Atrial lipids in male mice homozygous for a cardiac dominant-negative PI3K transgene versus non-transgenic controls

Cardiomyocyte-specific expression of a dominant-negative PI3K reduces class IA PI3K signalling, leading to smaller hearts and greater susceptibility to dysfunction, arrhythmia, atrial enlargement and thrombi. Whole atria from about 20-week-old male FVB/N transgenic homozygotes and non-transgenic littermates were compared by targeted LC-MS/MS lipidomics after a 6-hour fast.

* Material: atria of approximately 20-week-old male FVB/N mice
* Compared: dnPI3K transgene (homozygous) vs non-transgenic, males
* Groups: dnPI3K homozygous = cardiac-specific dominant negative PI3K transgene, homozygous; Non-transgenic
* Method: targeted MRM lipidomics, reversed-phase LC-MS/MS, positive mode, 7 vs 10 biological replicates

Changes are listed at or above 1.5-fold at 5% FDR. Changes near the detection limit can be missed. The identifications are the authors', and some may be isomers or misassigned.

Of 621 compounds compared, 34 were higher and 33 lower in “dnPI3K homozygous” than in “Non-transgenic”.

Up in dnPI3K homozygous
* SHexCer 18:1;O2/24:0 — 6.4-fold, 7/7 agree, q=0.0004
* GM3 18:2;O2/24:1 — 4-fold, 7/7 agree, q=2e-05
* Hex2Cer 18:2;O2/24:1 — 3.7-fold, 7/7 agree, q=0.007
* GM3 18:1;O2/24:1 — 2.4-fold, 7/7 agree, q=0.0003
* PE P-20:1/20:4 — 2.1-fold, 7/7 agree, q=0.0001
* PC 38:4 — 2-fold, 7/7 agree, q=5e-06
* PE P-20:0/20:4 — 2-fold, 7/7 agree, q=4e-06
* SM 19:1;O2/24:1 — 1.9-fold, 6/7 agree, q=0.03
* PC P-18:0/20:4 — 1.9-fold, 7/7 agree, q=1e-05
* PE P-18:0/20:3 — 1.9-fold, 7/7 agree, q=2e-06
* PE P-17:0/20:4 — 1.8-fold, 7/7 agree, q=3e-06
* HexCer 18:1;O2/16:0 — 1.8-fold, 7/7 agree, q=0.003
* HexCer 18:1;O2/24:1 — 1.8-fold, 7/7 agree, q=0.003
* PE P-18:0/20:4 — 1.8-fold, 7/7 agree, q=2e-05
* PS 36:1 — 1.8-fold, 7/7 agree, q=0.0004
* PE P-19:0/20:4 — 1.8-fold, 7/7 agree, q=0.001
* GM3 18:1;O2/24:0 — 1.8-fold, 7/7 agree, q=0.01
* PC 18:1_20:3 — 1.8-fold, 7/7 agree, q=2e-05
* HexCer 18:1;O2/20:0 — 1.7-fold, 7/7 agree, q=0.02
* PC 18:1_18:1 — 1.7-fold, 6/7 agree, q=0.004
* PE P-18:1/20:4 — 1.6-fold, 7/7 agree, q=0.0008
* PE P-18:0/22:4 — 1.6-fold, 7/7 agree, q=0.0001
* PC P-16:0/20:4 — 1.6-fold, 7/7 agree, q=0.0004
* GM3 18:1;O2/22:0 — 1.6-fold, 7/7 agree, q=0.0008
* HexCer 18:1;O2/22:0 — 1.6-fold, 7/7 agree, q=0.02
* PE P-16:0/20:4 — 1.6-fold, 7/7 agree, q=0.003
* DG 18:0_20:4 — 1.6-fold, 6/7 agree, q=0.03
* HexCer 18:1;O2/18:0 — 1.6-fold, 7/7 agree, q=0.03
* HexCer 18:1;O2/24:0 — 1.5-fold, 6/7 agree, q=0.05
* PE P-18:1/20:3 — 1.5-fold, 7/7 agree, q=0.02
* PE P-16:0/22:4 — 1.5-fold, 7/7 agree, q=0.004
* SM 42:3 — 1.5-fold, 7/7 agree, q=0.0008
* GM3 18:1;O2/16:0 — 1.5-fold, 7/7 agree, q=0.03
* PC O-34:4 — 1.5-fold, 7/7 agree, q=0.01

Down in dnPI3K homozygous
* PE O-16:0/22:6 — 2.9-fold, 7/7 agree, q=4e-08
* CAR 14:0;OH — 2.5-fold, 7/7 agree, q=0.01
* CAR 16:1;OH — 2.3-fold, 7/7 agree, q=0.04
* PE O-18:1/22:6 — 2.3-fold, 7/7 agree, q=2e-05
* PI 38:6 — 2.2-fold, 7/7 agree, q=3e-06
* PE O-18:0/22:6 — 2.2-fold, 7/7 agree, q=2e-07
* PC 18:0_22:6 — 2.1-fold, 7/7 agree, q=3e-06
* PC 44:12 — 2.1-fold, 7/7 agree, q=0.001
* PI 18:0_22:6 — 2.1-fold, 7/7 agree, q=1e-06
* DG 18:2_22:6 — 2-fold, 7/7 agree, q=0.002
* PI 37:6 — 2-fold, 7/7 agree, q=0.04
* CAR 16:0;OH — 2-fold, 7/7 agree, q=0.03
* CAR 18:0;OH — 2-fold, 7/7 agree, q=0.02
* LPC O-16:0 — 1.9-fold, 7/7 agree, q=0.04
* PC 16:0_22:6 — 1.9-fold, 7/7 agree, q=2e-05
* PI 39:6 — 1.9-fold, 7/7 agree, q=0.0002
* DG 18:1_22:6 — 1.9-fold, 7/7 agree, q=1e-05
* PE 36:0 — 1.8-fold, 7/7 agree, q=0.002
* FA 22:6 — 1.8-fold, 6/7 agree, q=0.05
* Ubiquinone — 1.8-fold, 7/7 agree, q=5e-06
* PC 38:7 — 1.8-fold, 7/7 agree, q=0.003
* PC 17:0_22:6 — 1.8-fold, 7/7 agree, q=9e-06
* TG 58:8 — 1.7-fold, 7/7 agree, q=0.02
* TG 58:9 — 1.7-fold, 7/7 agree, q=0.02
* Cer 18:1;O2/19:0 — 1.7-fold, 7/7 agree, q=0.0007
* PC 18:1_22:6 — 1.7-fold, 7/7 agree, q=0.002
* LPC 22:6 — 1.7-fold, 7/7 agree, q=2e-05
* DG 16:0_22:6 — 1.7-fold, 7/7 agree, q=2e-05
* SM 18:2;O2/14:0 — 1.6-fold, 7/7 agree, q=0.003
* PE 16:0_22:6 — 1.6-fold, 7/7 agree, q=0.0004
* PC P-16:0/22:6 — 1.6-fold, 7/7 agree, q=0.0008
* PC 15-MHDA_22:6 — 1.5-fold, 7/7 agree, q=0.002
* LPC P-18:1 — 1.5-fold, 7/7 agree, q=0.04

Glycosphingolipids are prominent among the higher species, including a sulfatide (SHexCer 18:1;O2/24:0), GM3 gangliosides and hexosyl- and lactosylceramides. Arachidonate-containing plasmalogen PE also rises. Lower species include DHA (22:6)-containing phospholipids, free DHA and several hydroxylated acylcarnitines; fibrosis or thrombi in some transgenic atria may contribute.